**GFP-TOT3 versus GFP-alone co-immunoprecipitation from Arabidopsis thaliana seedlings after 60 min at 28 °C**

TOT3 (TARGET OF TEMPERATURE3, also called MAP4K4) is a membrane-associated protein kinase that promotes elongation growth when Arabidopsis seedlings are shifted to mildly warm temperatures, a response called thermomorphogenesis. Ten-day-old light-grown seedlings expressing GFP-tagged TOT3 from its own promoter were moved from 21 °C to 28 °C for 60 min. Proteins were then pulled down with GFP-binding beads. Seedlings overexpressing free GFP, treated the same way, were the control for proteins that stick to the tag or the beads.

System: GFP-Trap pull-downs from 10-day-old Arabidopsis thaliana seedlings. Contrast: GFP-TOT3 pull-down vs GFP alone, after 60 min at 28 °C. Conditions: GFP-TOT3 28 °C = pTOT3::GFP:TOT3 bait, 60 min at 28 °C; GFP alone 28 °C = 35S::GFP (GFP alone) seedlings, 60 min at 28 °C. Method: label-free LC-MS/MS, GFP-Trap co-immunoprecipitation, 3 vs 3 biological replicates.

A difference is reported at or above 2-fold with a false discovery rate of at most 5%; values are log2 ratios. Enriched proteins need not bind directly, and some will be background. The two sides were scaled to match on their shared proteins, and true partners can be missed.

Of 689 proteins tested, 1 was enriched.

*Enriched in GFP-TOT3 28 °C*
- At5g14720, Protein kinase superfamily protein — +13.1, 3/3 agree

The protein enriched over the GFP control is the bait itself, the TOT3 kinase (At5g14720), which shows that the tagged protein was captured.